# Serum organic acids and sugar phosphates in cachectic versus non-cachectic tumor-bearing mice at matched food intake (negative mode)

Male CD2F1 mice bearing the cachexia-inducing C26 colon carcinoma were compared with mice bearing a non-cachectic colon tumor. Both groups ate the same restricted ration from day 6, so intake is controlled. Serum from day 12 was analysed by targeted HILIC LC-MS in negative mode.

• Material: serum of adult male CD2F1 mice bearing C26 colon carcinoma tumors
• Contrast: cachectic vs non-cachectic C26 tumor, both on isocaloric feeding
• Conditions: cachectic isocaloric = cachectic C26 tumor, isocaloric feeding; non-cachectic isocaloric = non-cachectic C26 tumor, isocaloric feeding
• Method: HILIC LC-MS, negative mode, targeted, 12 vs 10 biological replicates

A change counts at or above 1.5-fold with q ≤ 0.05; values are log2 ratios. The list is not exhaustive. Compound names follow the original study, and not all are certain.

Of 158 compounds tested, 16 were higher and 11 lower in “cachectic isocaloric” than in “non-cachectic isocaloric”.

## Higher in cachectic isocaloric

| compound | log2 fold change | same direction in |
| --- | --- | --- |
| N-Acetylalanine | +1.6 | 12/12 |
| Indolelactic acid | +1.5 | 12/12 |
| 3-Ureidopropionic acid | +1.5 | 12/12 |
| Beta-alanine | +1.3 | 9/12 |
| Ascorbic acid | +1.2 | 12/12 |
| Pantothenic acid | +1.1 | 11/12 |
| 2-Hydroxybutyric acid | +1.0 | 12/12 |
| N-Acetyltryptophan | +1.0 | 12/12 |
| 3-(2-Hydroxyphenyl)propanoic acid | +0.9 | 12/12 |
| 2'-Deoxyuridine | +0.9 | 12/12 |
| 2-Hydroxy-4-(methylthio)butyric acid | +0.7 | 12/12 |
| Orotic acid | +0.7 | 12/12 |
| N-Acetylserine | +0.7 | 11/12 |
| Thymidine | +0.7 | 12/12 |
| Taurine | +0.6 | 12/12 |
| N-Acetylneuraminic acid | +0.6 | 12/12 |

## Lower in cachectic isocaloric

| molecule | log2 fold change | same direction in |
| --- | --- | --- |
| Citric acid | -2.1 | 11/12 |
| Glucose 6-phosphate | -2.0 | 12/12 |
| Fructose 6-phosphate | -1.5 | 12/12 |
| Glucose 1-phosphate | -1.5 | 12/12 |
| O-Succinylhomoserine | -1.5 | 12/12 |
| Malic acid | -1.4 | 11/12 |
| Fumaric acid | -1.0 | 11/12 |
| Succinic acid | -0.9 | 11/12 |
| Citramalic acid | -0.7 | 12/12 |
| Glycine | -0.6 | 12/12 |
| FA 17:2 | -0.6 | 11/12 |

The citric acid cycle intermediates citrate, malate, fumarate and succinate are lower in cachectic mice, as are glucose 6-phosphate, glucose 1-phosphate and fructose 6-phosphate. Beta-alanine and 3-ureidopropionic acid, both products of pyrimidine breakdown, are higher. Circulating sugar phosphates may partly come from blood cells, so they are less direct readouts of tissue metabolism.